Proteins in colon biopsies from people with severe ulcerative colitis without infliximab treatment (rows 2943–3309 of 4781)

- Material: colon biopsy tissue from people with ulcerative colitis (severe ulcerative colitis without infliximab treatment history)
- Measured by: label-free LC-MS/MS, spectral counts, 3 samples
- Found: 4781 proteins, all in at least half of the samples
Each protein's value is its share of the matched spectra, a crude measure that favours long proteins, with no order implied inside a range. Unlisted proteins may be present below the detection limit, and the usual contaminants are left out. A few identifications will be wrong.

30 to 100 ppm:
symbol,protein_id,protein
ABI3BP,Q7Z7G0,Target of Nesh-SH3
ABR,Q12979,Active breakpoint cluster region-related protein
ABRACL,Q9P1F3,Costars family protein ABRACL
ACSL5,Q9ULC5,Long-chain-fatty-acid--CoA ligase 5
ADAMTSL4,Q6UY14,ADAMTS-like protein 4
ADH1A,P07327,Alcohol dehydrogenase 1A
ADPRH,P54922,ADP-ribosylhydrolase ARH1
AFG3L2,Q9Y4W6,Mitochondrial inner membrane m-AAA protease component AFG3L2
AIDA,Q96BJ3,"Axin interactor, dorsalization-associated protein"
AKAP8L,Q9ULX6,A-kinase anchor protein 8-like
ANAPC10,Q9UM13,Anaphase-promoting complex subunit 10
ANKRD28,O15084,Serine/threonine-protein phosphatase 6 regulatory ankyrin repeat subunit A
ANO6,Q4KMQ2,Anoctamin-6
APIP,Q96GX9,Methylthioribulose-1-phosphate dehydratase
APLP2,Q06481,Amyloid beta precursor like protein 2
APOC1,P02654,Apolipoprotein C-I
APOC2,P02655,Apolipoprotein C-II
APOL1,O14791,Apolipoprotein L1
ARFIP2,P53365,Arfaptin-2
ARHGEF11,O15085,Rho guanine nucleotide exchange factor 11
ARIH1,Q9Y4X5,E3 ubiquitin-protein ligase ARIH1
ARL1,P40616,ADP-ribosylation factor-like protein 1
ARPIN,Q7Z6K5,Arpin
ATF2,P15336,Cyclic AMP-dependent transcription factor ATF-2
ATP6V1F,Q16864,V-type proton ATPase subunit F
ATXN10,Q9UBB4,Ataxin-10
AVEN,Q9NQS1,Cell death regulator Aven
B3GALT5,Q9Y2C3,"Beta-1,3-galactosyltransferase 5"
BCCIP,Q9P287,BRCA2 and CDKN1A-interacting protein
BCKDHB,P21953,"2-oxoisovalerate dehydrogenase subunit beta, mitochondrial"
BDH2,Q9BUT1,Dehydrogenase/reductase SDR family member 6
BICDL2,A1A5D9,BICD family-like cargo adapter 2
BOD1L1,Q8NFC6,Biorientation of chromosomes in cell division protein 1-like 1
BORCS5,Q969J3,BLOC-1-related complex subunit 5
BSDC1,Q9NW68,BSD domain-containing protein 1
BTF3,P20290,Transcription factor BTF3
C19orf25,Q9UFG5,UPF0449 protein C19orf25
C2orf76,Q3KRA6,UPF0538 protein C2orf76
C4orf33,Q8N1A6,UPF0462 protein C4orf33
CALCOCO2,Q13137,Calcium-binding and coiled-coil domain-containing protein 2
CARD8,Q9Y2G2,Caspase recruitment domain-containing protein 8
CASP10,Q92851,Caspase-10
CASP8,Q14790,Caspase-8
CCDC50,Q8IVM0,Coiled-coil domain-containing protein 50
CCZ1,P86791,Vacuolar fusion protein CCZ1 homolog
CD40,P25942,Tumor necrosis factor receptor superfamily member 5
CD48,P09326,CD48 antigen
CD9,P21926,CD9 antigen
CEACAM8,P31997,Cell adhesion molecule CEACAM8
CELA3B,P08861,Chymotrypsin-like elastase family member 3B
CELF1,Q92879,CUGBP Elav-like family member 1
CFHR1,Q03591,Complement factor H-related protein 1
CHKB,Q9Y259,Choline/ethanolamine kinase
CHMP1B,Q7LBR1,Charged multivesicular body protein 1b
CHMP3,Q9Y3E7,Charged multivesicular body protein 3
CLDN3,O15551,Claudin-3
CLEC12A,Q5QGZ9,C-type lectin domain family 12 member A
CLIC5,Q9NZA1,Chloride intracellular channel protein 5
CLN5,O75503,Bis(monoacylglycero)phosphate synthase CLN5
CLPX,O76031,"ATP-dependent clpX-like chaperone, mitochondrial"
CLUH,O75153,Clustered mitochondria protein homolog
CMC2,Q9NRP2,COX assembly mitochondrial protein 2 homolog
CMC4,P56277,Cx9C motif-containing protein 4
CNOT3,O75175,CCR4-NOT transcription complex subunit 3
CNOT9,Q92600,CCR4-NOT transcription complex subunit 9
COL5A3,P25940,Collagen alpha-3(V) chain
COMMD10,Q9Y6G5,COMM domain-containing protein 10
COMMD8,Q9NX08,COMM domain-containing protein 8
CPD,O75976,Carboxypeptidase D
CPSF7,Q8N684,Cleavage and polyadenylation specificity factor subunit 7
CPT1A,P50416,"Carnitine O-palmitoyltransferase 1, liver isoform"
CRABP1,P29762,Cellular retinoic acid-binding protein 1
CREB1,P16220,Cyclic AMP-responsive element-binding protein 1
CRISP3,P54108,Cysteine-rich secretory protein 3
CRP,P02741,C-reactive protein
CTBP2,P56545,C-terminal-binding protein 2
CXCL1,P09341,Growth-regulated alpha protein
CYB5R4,Q7L1T6,Cytochrome b5 reductase 4
CYBA,P13498,Cytochrome b-245 light chain
DBT,P11182,"Lipoamide acyltransferase component of branched-chain alpha-keto acid dehydrogenase complex, mitochondrial"
DCP1B,Q8IZD4,mRNA-decapping enzyme 1B
DCTD,P32321,Deoxycytidylate deaminase
DCTN3,O75935,Dynactin subunit 3
DDRGK1,Q96HY6,DDRGK domain-containing protein 1
DHRS7,Q9Y394,Dehydrogenase/reductase SDR family member 7
DNPH1,O43598,5-hydroxymethyl-dUMP N-hydrolase
DOCK11,Q5JSL3,Dedicator of cytokinesis protein 11
DOLPP1,Q86YN1,Dolichyldiphosphatase 1
DOP1B,Q9Y3R5,Protein DOP1B
DPP9,Q86TI2,Dipeptidyl peptidase 9
DPY30,Q9C005,Protein dpy-30 homolog
DRG1,Q9Y295,Developmentally-regulated GTP-binding protein 1
EDEM3,Q9BZQ6,ER degradation-enhancing alpha-mannosidase-like protein 3
EIF2B2,P49770,Translation initiation factor eIF2B subunit beta
EIF2B5,Q13144,Translation initiation factor eIF2B subunit epsilon
EIF2D,P41214,Eukaryotic translation initiation factor 2D
EIF4EBP2,Q13542,Eukaryotic translation initiation factor 4E-binding protein 2
EMC7,Q9NPA0,Endoplasmic reticulum membrane protein complex subunit 7
ENOPH1,Q9UHY7,Enolase-phosphatase E1
ENOSF1,Q7L5Y1,Mitochondrial enolase superfamily member 1
EPN2,O95208,Epsin-2
ESYT2,A0FGR8,Extended synaptotagmin-2
EXOC8,Q8IYI6,Exocyst complex component 8
F10,P00742,Coagulation factor X
FADD,Q13158,FAS-associated death domain protein
FAF1,Q9UNN5,FAS-associated factor 1
FAF2,Q96CS3,FAS-associated factor 2
FAM114A2,Q9NRY5,Protein FAM114A2
FAM177A1,Q8N128,Protein FAM177A1
FCAR,P24071,Immunoglobulin alpha Fc receptor
FCGR1A,P12314,High affinity immunoglobulin gamma Fc receptor I
FCGRT,P55899,IgG receptor FcRn large subunit p51
FDX1,P10109,"Adrenodoxin, mitochondrial"
FECH,P22830,"Ferrochelatase, mitochondrial"
FHIT,P49789,Bis(5'-adenosyl)-triphosphatase
FILIP1L,Q4L180,Filamin A-interacting protein 1-like
FIP1L1,Q6UN15,Pre-mRNA 3'-end-processing factor FIP1
FLYWCH2,Q96CP2,FLYWCH family member 2
FN3KRP,Q9HA64,Ketosamine-3-kinase
FNDC3A,Q9Y2H6,Fibronectin type-III domain-containing protein 3A
FNDC3B,Q53EP0,Fibronectin type III domain-containing protein 3B
FOXO1,Q12778,Forkhead box protein O1
FUT3,P21217,3-galactosyl-N-acetylglucosaminide 4-alpha-L-fucosyltransferase FUT3
FXR1,P51114,RNA-binding protein FXR1
GABARAPL2,P60520,Gamma-aminobutyric acid receptor-associated protein-like 2
GAL3ST2,Q9H3Q3,Galactose-3-O-sulfotransferase 2
GALC,P54803,Galactocerebrosidase
GATD1,Q8NB37,Glutamine amidotransferase-like class 1 domain-containing protein 1
GDPGP1,Q6ZNW5,GDP-D-glucose phosphorylase 1
GGA1,Q9UJY5,ADP-ribosylation factor-binding protein GGA1
GGT6,Q6P531,Glutathione hydrolase 6
GLYR1,Q49A26,Cytokine-like nuclear factor N-PAC
GNG12,Q9UBI6,Guanine nucleotide-binding protein G(I)/G(S)/G(O) subunit gamma-12
GNPTG,Q9UJJ9,N-acetylglucosamine-1-phosphotransferase subunit gamma
GOLGA1,Q92805,Golgin subfamily A member 1
GOLGA5,Q8TBA6,Golgin subfamily A member 5
GP2,P55259,Pancreatic secretory granule membrane major glycoprotein GP2
GPALPP1,Q8IXQ4,GPALPP motifs-containing protein 1
GPATCH8,Q9UKJ3,G patch domain-containing protein 8
GPRIN3,Q6ZVF9,G protein-regulated inducer of neurite outgrowth 3
GPSM3,Q9Y4H4,G-protein-signaling modulator 3
GRK6,P43250,G protein-coupled receptor kinase 6
GSTZ1,O43708,Maleylacetoacetate isomerase
GTPBP1,O00178,GTP-binding protein 1
GZMA,P12544,Granzyme A
GZMK,P49863,Granzyme K
H1-10,Q92522,Histone H1.10
HDAC1,Q13547,Histone deacetylase 1
HDDC2,Q7Z4H3,5'-deoxynucleotidase HDDC2
HGFAC,Q04756,Hepatocyte growth factor activator serine protease
HID1,Q8IV36,Protein HID1
HLA-B,P01889,"HLA class I histocompatibility antigen, B alpha chain"
HLA-F,P30511,"HLA class I histocompatibility antigen, alpha chain F"
HMG20A,Q9NP66,High mobility group protein 20A
HSD17B8,Q92506,(3R)-3-hydroxyacyl-CoA dehydrogenase
HSPA14,Q0VDF9,Heat shock 70 kDa protein 14
HSPBP1,Q9NZL4,Hsp70-binding protein 1
HTRA2,O43464,"Serine protease HTRA2, mitochondrial"
IFITM3,Q01628,Interferon-induced transmembrane protein 3
IGBP1,P78318,Immunoglobulin-binding protein 1
IGHV1-2,P23083,Immunoglobulin heavy variable 1-2
IGHV3-43,A0A0B4J1X8,Immunoglobulin heavy variable 3-43
IGLV3-19,P01714,Immunoglobulin lambda variable 3-19
IL1RN,P18510,Interleukin-1 receptor antagonist protein
IRF2BP1,Q8IU81,Interferon regulatory factor 2-binding protein 1
ISCU,Q9H1K1,Iron-sulfur cluster assembly enzyme ISCU
ISG15,P05161,Ubiquitin-like protein ISG15
ITM2C,Q9NQX7,Integral membrane protein 2C
IVNS1ABP,Q9Y6Y0,Influenza virus NS1A-binding protein
JAML,Q86YT9,Junctional adhesion molecule-like
JPT1,Q9UK76,Jupiter microtubule associated homolog 1
KIAA0513,O60268,Uncharacterized protein KIAA0513
KLC2,Q9H0B6,Kinesin light chain 2
KPNA2,P52292,Importin subunit alpha-1
KPNA4,O00629,Importin subunit alpha-3
KTI12,Q96EK9,Protein KTI12 homolog
LAMTOR5,O43504,Ragulator complex protein LAMTOR5
LARP4B,Q92615,La-related protein 4B
LDHD,Q86WU2,"Probable D-lactate dehydrogenase, mitochondrial"
LNPK,Q9C0E8,Endoplasmic reticulum junction formation protein lunapark
LONP1,P36776,"Lon protease homolog, mitochondrial"
LPCAT1,Q8NF37,Lysophosphatidylcholine acyltransferase 1
LRCH3,Q96II8,DISP complex protein LRCH3
LSM1,O15116,U6 snRNA-associated Sm-like protein LSm1
MAP1LC3B2,A6NCE7,Microtubule-associated protein 1 light chain 3 beta 2
MAP7,Q14244,Ensconsin
MATN2,O00339,Matrilin-2
MBD2,Q9UBB5,Methyl-CpG-binding domain protein 2
MCEMP1,Q8IX19,Mast cell-expressed membrane protein 1
MCM3,P25205,DNA replication licensing factor MCM3
MCM6,Q14566,DNA replication licensing factor MCM6
MCM7,P33993,DNA replication licensing factor MCM7
MCRIP1,C9JLW8,Mapk-regulated corepressor-interacting protein 1
MDC1,Q14676,Mediator of DNA damage checkpoint protein 1
METTL3,Q86U44,N(6)-adenosine-methyltransferase catalytic subunit METTL3
MIA3,Q5JRA6,Transport and Golgi organization protein 1 homolog
MINK1,Q8N4C8,Misshapen-like kinase 1
MLST8,Q9BVC4,Target of rapamycin complex subunit LST8
MMS19,Q96T76,MMS19 nucleotide excision repair protein homolog
MOSPD2,Q8NHP6,Motile sperm domain-containing protein 2
MRE11,P49959,Double-strand break repair protein MRE11
MRPL45,Q9BRJ2,Large ribosomal subunit protein mL45
MRPL50,Q8N5N7,Large ribosomal subunit protein mL50
MRPL53,Q96EL3,Large ribosomal subunit protein mL53
MRPL58,Q14197,Large ribosomal subunit protein mL62
MRPL9,Q9BYD2,Large ribosomal subunit protein bL9m
MT2A,P02795,Metallothionein-2
MTMR14,Q8NCE2,"Phosphatidylinositol-3,5-bisphosphate 3-phosphatase MTMR14"
MYL6B,P14649,Myosin light chain 6B
NAA25,Q14CX7,"N-alpha-acetyltransferase 25, NatB auxiliary subunit"
NAA38,Q9BRA0,"N-alpha-acetyltransferase 38, NatC auxiliary subunit"
NCBP2,P52298,Nuclear cap-binding protein subunit 2
NCOA7,Q8NI08,Nuclear receptor coactivator 7
NDE1,Q9NXR1,Nuclear distribution protein nudE homolog 1
NDUFA10,O95299,"NADH dehydrogenase [ubiquinone] 1 alpha subcomplex subunit 10, mitochondrial"
NDUFS2,O75306,"NADH dehydrogenase [ubiquinone] iron-sulfur protein 2, mitochondrial"
NELFB,Q8WX92,Negative elongation factor B
NEO1,Q92859,Neogenin
NEXN,Q0ZGT2,Nexilin
NFYC,Q13952,Nuclear transcription factor Y subunit gamma
NHLRC2,Q8NBF2,NHL repeat-containing protein 2
NOL3,O60936,Nucleolar protein 3
NOSIP,Q9Y314,Nitric oxide synthase-interacting protein
NPC1,O15118,NPC intracellular cholesterol transporter 1
NPEPL1,Q8NDH3,Probable aminopeptidase NPEPL1
NQO1,P15559,NAD(P)H dehydrogenase [quinone] 1
NR2C2AP,Q86WQ0,Nuclear receptor 2C2-associated protein
NRAS,P01111,GTPase NRas
NUDCD1,Q96RS6,NudC domain-containing protein 1
OAS2,P29728,2'-5'-oligoadenylate synthase 2
OSBPL11,Q9BXB4,Oxysterol-binding protein-related protein 11
PANK4,Q9NVE7,4'-phosphopantetheine phosphatase
PAPOLA,P51003,Poly(A) polymerase alpha
PDK1,Q15118,"[Pyruvate dehydrogenase (acetyl-transferring)] kinase isozyme 1, mitochondrial"
PHLDB1,Q86UU1,Pleckstrin homology-like domain family B member 1
PI15,O43692,Peptidase inhibitor 15
PI4KA,P42356,Phosphatidylinositol 4-kinase alpha
PIN4,Q9Y237,Peptidyl-prolyl cis-trans isomerase NIMA-interacting 4
PLEKHA1,Q9HB21,Pleckstrin homology domain-containing family A member 1
PLEKHA5,Q9HAU0,Pleckstrin homology domain-containing family A member 5
PLRG1,O43660,Pleiotropic regulator 1
PLXND1,Q9Y4D7,Plexin-D1
POGLUT1,Q8NBL1,Protein O-glucosyltransferase 1
POLDIP2,Q9Y2S7,Polymerase delta-interacting protein 2
POLR2E,P19388,"DNA-directed RNA polymerases I, II, and III subunit RPABC1"
POLR2J3,Q9H1A7,DNA-directed RNA polymerase II subunit RPB11-b2
PPBP,P02775,Platelet basic protein
PPP2R5A,Q15172,Serine/threonine-protein phosphatase 2A 56 kDa regulatory subunit alpha isoform
PPP4R1,Q8TF05,Serine/threonine-protein phosphatase 4 regulatory subunit 1
PRKAG1,P54619,5'-AMP-activated protein kinase subunit gamma-1
PRPF31,Q8WWY3,U4/U6 small nuclear ribonucleoprotein Prp31
PRPF40A,O75400,Pre-mRNA-processing factor 40 homolog A
PTER,Q96BW5,N-acetyltaurine hydrolase
PTGS2,P35354,Prostaglandin G/H synthase 2
PWP1,Q13610,Periodic tryptophan protein 1 homolog
RAB5C,P51148,Ras-related protein Rab-5C
RAMAC,Q9BTL3,RNA guanine-N7 methyltransferase activating subunit
RBBP4,Q09028,Histone-binding protein RBBP4
RBM25,P49756,RNA-binding protein 25
RBM5,P52756,RNA-binding protein 5
RBP1,P09455,Retinol-binding protein 1
RECK,O95980,Reversion-inducing cysteine-rich protein with Kazal motifs
RHEB,Q15382,GTP-binding protein Rheb
RIDA,P52758,2-iminobutanoate/2-iminopropanoate deaminase
RIPK1,Q13546,Receptor-interacting serine/threonine-protein kinase 1
RNASEH2C,Q8TDP1,Ribonuclease H2 subunit C
RNF181,Q9P0P0,E3 ubiquitin-protein ligase RNF181
RNPS1,Q15287,RNA-binding protein with serine-rich domain 1
RPL21,P46778,Large ribosomal subunit protein eL21
RPL37A,P61513,Large ribosomal subunit protein eL43
RPS15,P62841,Small ribosomal subunit protein uS19
RPS29,P62273,Small ribosomal subunit protein uS14
RRAGA,Q7L523,Ras-related GTP-binding protein A
RTCA,O00442,RNA 3'-terminal phosphate cyclase
SCCPDH,Q8NBX0,Saccharopine dehydrogenase-like oxidoreductase
SCYL1,Q96KG9,N-terminal kinase-like protein
SELENOF,O60613,Selenoprotein F
SEPTIN10,Q9P0V9,Septin-10
SF3B4,Q15427,Splicing factor 3B subunit 4
SF3B5,Q9BWJ5,Splicing factor 3B subunit 5
SH3BGRL2,Q9UJC5,SH3 domain-binding glutamic acid-rich-like protein 2
SHARPIN,Q9H0F6,Sharpin
SI,P14410,"Sucrase-isomaltase, intestinal"
SIRT3,Q9NTG7,"NAD-dependent protein deacetylase sirtuin-3, mitochondrial"
SKP1,P63208,S-phase kinase-associated protein 1
SLC16A3,O15427,Monocarboxylate transporter 4
SLC2A1,P11166,"Solute carrier family 2, facilitated glucose transporter member 1"
SLC4A1AP,Q9BWU0,Kanadaptin
SLC9A1,P19634,Sodium/hydrogen exchanger 1
SLFN5,Q08AF3,Schlafen family member 5
SLMAP,Q14BN4,Sarcolemmal membrane-associated protein
SMAD4,Q13485,Mothers against decapentaplegic homolog 4
SMARCA2,P51531,SWI/SNF-related matrix-associated actin-dependent regulator of chromatin subfamily A member 2
SNCA,P37840,Alpha-synuclein
SNRPD1,P62314,Small nuclear ribonucleoprotein Sm D1
SPAG7,O75391,Sperm-associated antigen 7
SQSTM1,Q13501,Sequestosome-1
SRC,P12931,Proto-oncogene tyrosine-protein kinase Src
SRSF5,Q13243,Serine/arginine-rich splicing factor 5
SRXN1,Q9BYN0,Sulfiredoxin-1
SSH3,Q8TE77,Protein phosphatase Slingshot homolog 3
STARD5,Q9NSY2,StAR-related lipid transfer protein 5
STEAP4,Q687X5,Metalloreductase STEAP4
STIM1,Q13586,Stromal interaction molecule 1
STK3,Q13188,Serine/threonine-protein kinase 3
STK38,Q15208,Serine/threonine-protein kinase 38
SUMO3,P55854,Small ubiquitin-related modifier 3
SUN2,Q9UH99,SUN domain-containing protein 2
SUSD2,Q9UGT4,Sushi domain-containing protein 2
SYMPK,Q92797,Symplekin
SYNPO,Q8N3V7,Synaptopodin
SYNRG,Q9UMZ2,Synergin gamma
TACO1,Q9BSH4,Translational activator of cytochrome c oxidase 1
TAOK3,Q9H2K8,Serine/threonine-protein kinase TAO3
TARBP2,Q15633,RISC-loading complex subunit TARBP2
TBC1D10A,Q9BXI6,TBC1 domain family member 10A
TBC1D10C,Q8IV04,Carabin
TFAM,Q00059,"Transcription factor A, mitochondrial"
TIMM10B,Q9Y5J6,Mitochondrial import inner membrane translocase subunit Tim10 B
TIMM44,O43615,Mitochondrial import inner membrane translocase subunit TIM44
TIMM50,Q3ZCQ8,Mitochondrial import inner membrane translocase subunit TIM50
TIMM8B,Q9Y5J9,Mitochondrial import inner membrane translocase subunit Tim8 B
TLR3,O15455,Toll-like receptor 3
TM9SF3,Q9HD45,Transmembrane 9 superfamily member 3
TM9SF4,Q92544,Transmembrane 9 superfamily member 4
TMEM167A,Q8TBQ9,Protein kish-A
TMOD2,Q9NZR1,Tropomodulin-2
TNIP1,Q15025,TNFAIP3-interacting protein 1
TOR1B,O14657,Torsin-1B
TRADD,Q15628,Tumor necrosis factor receptor type 1-associated DEATH domain protein
TRAPPC2L,Q9UL33,Trafficking protein particle complex subunit 2-like protein
TRAPPC3,O43617,Trafficking protein particle complex subunit 3
TRAPPC6B,Q86SZ2,Trafficking protein particle complex subunit 6B
TRIM3,O75382,Tripartite motif-containing protein 3
TSFM,P43897,"Elongation factor Ts, mitochondrial"
TWSG1,Q9GZX9,Twisted gastrulation protein homolog 1
UBAP1,Q9NZ09,Ubiquitin-associated protein 1
UBE2H,P62256,Ubiquitin-conjugating enzyme E2 H
UBE2J1,Q9Y385,Ubiquitin-conjugating enzyme E2 J1
UFM1,P61960,Ubiquitin-fold modifier 1
UQCC2,Q9BRT2,Ubiquinol-cytochrome c reductase complex assembly factor 2
UQCR10,Q9UDW1,Cytochrome b-c1 complex subunit 9
VAMP2,P63027,Vesicle-associated membrane protein 2
VAMP7,P51809,Vesicle-associated membrane protein 7
VNN2,O95498,Pantetheine hydrolase VNN2
VPS16,Q9H269,Vacuolar protein sorting-associated protein 16 homolog
VPS26B,Q4G0F5,Vacuolar protein sorting-associated protein 26B
VPS29,Q9UBQ0,Vacuolar protein sorting-associated protein 29
VPS35L,Q7Z3J2,VPS35 endosomal protein-sorting factor-like
VPS37A,Q8NEZ2,Vacuolar protein sorting-associated protein 37A
VPS37B,Q9H9H4,Vacuolar protein sorting-associated protein 37B
VPS51,Q9UID3,Vacuolar protein sorting-associated protein 51 homolog
VTI1B,Q9UEU0,Vesicle transport through interaction with t-SNAREs homolog 1B
WDR26,Q9H7D7,WD repeat-containing protein 26
WDR55,Q9H6Y2,WD repeat-containing protein 55
WDR91,A4D1P6,WD repeat-containing protein 91
WNT5A,P41221,Protein Wnt-5a
YRDC,Q86U90,Threonylcarbamoyl-AMP synthase
ZBP1,Q9H171,Z-DNA-binding protein 1
ZC3H11A,O75152,Zinc finger CCCH domain-containing protein 11A
ZC3H14,Q6PJT7,Zinc finger CCCH domain-containing protein 14
ZC3H15,Q8WU90,Zinc finger CCCH domain-containing protein 15
ZC3H4,Q9UPT8,Zinc finger CCCH domain-containing protein 4
ZCCHC8,Q6NZY4,Zinc finger CCHC domain-containing protein 8
ZDHHC5,Q9C0B5,Palmitoyltransferase ZDHHC5
ZNF326,Q5BKZ1,DBIRD complex subunit ZNF326
ZRANB2,O95218,Zinc finger Ran-binding domain-containing protein 2